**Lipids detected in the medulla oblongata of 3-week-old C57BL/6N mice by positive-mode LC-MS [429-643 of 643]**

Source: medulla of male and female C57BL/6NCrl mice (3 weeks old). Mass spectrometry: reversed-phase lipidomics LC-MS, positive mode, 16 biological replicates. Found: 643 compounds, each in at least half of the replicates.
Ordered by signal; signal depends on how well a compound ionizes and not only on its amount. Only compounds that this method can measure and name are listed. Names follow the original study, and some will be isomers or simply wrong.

429. DG 32:1
430. SM 41:2;O2
431. DG 17:0_20:4
432. SM 34:1;O3
433. TG 16:0_22:4_22:6
434. PC P-40:7 or PC O-40:8
435. TG 16:0_18:2_22:6
436. PC 41:5
437. PE 23:1
438. PC 35:7
439. PS 36:3
440. PC 46:2
441. Cer 18:1;O2/23:0
442. SM 18:1;O2/28:5	found in 8 of 16
443. PC 40:5
444. PC 58:6
445. TG 18:1_20:4_22:6
446. TG 18:1_22:6_22:6
447. PC 60:6
448. CAR 20:0
449. TG 18:1_18:2_22:6
450. PC 15:0_20:4
451. TG 16:0_18:2_18:2
452. PC O-55:6 or PC P-55:5
453. TG 16:0_18:2_20:5
454. LPC 18:2
455. DG 17:0_18:1
456. LPC 24:1
457. TG 14:0_16:0_18:2
458. PC O-35:7 or PC P-35:6
459. TG 14:0_16:0_22:6
460. TG 18:1_18:2_18:2
461. PC 45:5
462. SHexCer 18:1;O2/25:1
463. PS 41:1
464. PC 58:12
465. LPE 20:0
466. Hex2Cer 18:1;O2/18:0	found in 15 of 16
467. PE O-32:0
468. TG 18:1_18:2_24:0
469. PC 39:7
470. PI-Cer d38:4;O
471. PE 41:7
472. PC 52:6
473. TG 46:1
474. HexCer 18:0;O2/26:1
475. PC 56:6
476. SHexCer 18:1;O2/23:1
477. PC 41:3
478. PC 52:4
479. LPC 22:1
480. PC 37:5
481. CAR 18:2
482. LPE 20:3
483. PC 54:5
484. TG 18:1_18:2_22:0
485. PS 34:2
486. LPE 22:1
487. PE 36:5
488. TG 16:0_18:1_22:4
489. HexCer 18:2;O2/23:0
490. CL 34:1_36:2
491. PI 36:2
492. PC 46:12
493. PE O-22:4 or PE P-22:3
494. PC 33:1	found in 10 of 16
495. LPC 16:1
496. PC O-43:8 or PC P-43:7
497. CE 20:4
498. PC 56:10
499. TG 18:0_18:1_20:3
500. PE 38:7
501. DG 18:2_20:4
502. LPC 26:0
503. Cer 18:1;O2/24:3
504. TG 49:1
505. CAR 22:6
506. TG 47:0
507. Cer 18:1;O2/26:0
508. Cer 18:2;O2/24:0
509. TG 44:0
510. PS 44:9
511. PC 41:0
512. TG 56:7
513. PC 44:0
514. LPC 20:2
515. LPC 17:0
516. TG 16:0_18:1_22:3
517. TG 18:1_18:2_18:3
518. PC 46:1
519. LPE 20:2
520. LPC 26:1
521. PC 54:7
522. PC O-39:2 or PC P-39:1
523. TG 18:0_18:1_22:4
524. SM 33:1;O2
525. PC O-29:6 or PC P-29:5
526. TG 16:0_18:2_20:4
527. LPC O-16:1
528. PC O-38:6 or PC P-38:5	found in 15 of 16
529. PC 52:5
530. CAR 14:1
531. PC 43:6
532. PC 32:3
533. HexCer d43:3	found in 15 of 16
534. BMP 18:1_22:6
535. TG 50:3
536. TG 18:1_18:1_22:4
537. LPC 14:0
538. CAR 17:0
539. PC O-40:11 or PC P-40:10
540. TG 53:1
541. TG 46:2
542. TG 15:0_16:0_18:2
543. TG 16:0_17:0_18:0
544. TG 16:0_22:5_22:6
545. CL 32:0_36:2
546. PC 56:4
547. LPC 19:0
548. LPC O-18:1
549. LPE 21:0
550. PC 58:10
551. PS 39:6
552. SM 30:1;O2
553. LPC P-16:0 or LPC O-16:1
554. TG 16:0_17:1_18:1
555. Sphinganine 20:0
556. LPC 22:4
557. LPC 23:0
558. PC 56:7
559. TG 36:0
560. PC 50:4
561. Cer 43:2;O2
562. PC 60:7
563. LPC 24:6	found in 15 of 16
564. TG 52:5
565. PC 60:12
566. TG 16:0_17:0_18:1
567. PC O-31:6 or PC P-31:5
568. Cer 20:1;O2/24:1
569. CAR 22:4
570. LPC 20:3/0:0
571. TG 42:0
572. TG 48:6
573. TG 40:0
574. LPE 22:2
575. PC O-30:6 or PC P-30:5
576. PC O-42:2 or PC P-42:1
577. TG 44:1
578. PC 56:9
579. TG 50:4
580. PC 58:11
581. DG 23:0_18:1
582. PC O-27:6 or PC P-27:5
583. PC 48:1
584. CE 18:4
585. TG 14:0_15:0_16:0
586. LPC O-18:0
587. LPE 18:2
588. TG 17:0_18:1_18:1
589. PC 43:0	found in 14 of 16
590. PC O-25:6 or PC P-25:5
591. PC P-36:5 or PC O-36:6
592. TG 48:3
593. PC 35:3
594. PE O-38:5 or PE P-38:4	found in 13 of 16
595. LPC 15:0
596. PC O-44:5 or PC P-44:4
597. BMP 20:4_20:4
598. PC 39:0
599. LPE 16:1
600. TG 51:3
601. PI 36:5
602. TG O-18:0_20:0_20:1
603. CAR 15:2
604. LPE 26:6
605. PC O-32:6 or PC P-32:5	found in 12 of 16
606. DG 18:2_18:2	found in 12 of 16
607. PC 45:7	found in 14 of 16
608. LPE 24:4
609. TG 16:0_18:2_18:3
610. LPE 22:3
611. TG 56:3
612. LPC O-22:1 or LPC P-22:0
613. SHexCer 18:1;O2/18:0;O	found in 8 of 16
614. TG 56:5
615. TG 56:4
616. TG 17:1_18:1_18:2
617. LPE O-27:6 or LPE P-27:5	found in 8 of 16
618. PC 40:8
619. TG 38:0
620. LPC 17:1
621. TG 54:4
622. LPC 26:3	found in 12 of 16
623. TG 15:0_16:1_18:2	found in 15 of 16
624. TG 44:2	found in 14 of 16
625. PC O-29:7 or PC P-29:6	found in 10 of 16
626. TG 58:4	found in 15 of 16
627. CAR 10:0
628. LPE 24:5	found in 12 of 16
629. PC O-34:9 or PC P-34:8	found in 8 of 16
630. PC O-30:7 or PC P-30:6	found in 8 of 16
631. TG 17:0_18:1_18:2
632. LPC 22:5
633. TG 42:1	found in 11 of 16
634. TG 18:2_20:4_20:4	found in 13 of 16
635. TG 46:3	found in 11 of 16
636. TG 16:0_16:0_18:2	found in 10 of 16
637. TG 10:0_18:1_18:2
638. LPC O-24:0
639. CAR 10:1
640. TG 18:1_18:1_19:1	found in 9 of 16
641. PC O-34:7 or PC P-34:6	found in 8 of 16
642. TG 56:9
643. TG 17:1_18:2_18:2	found in 8 of 16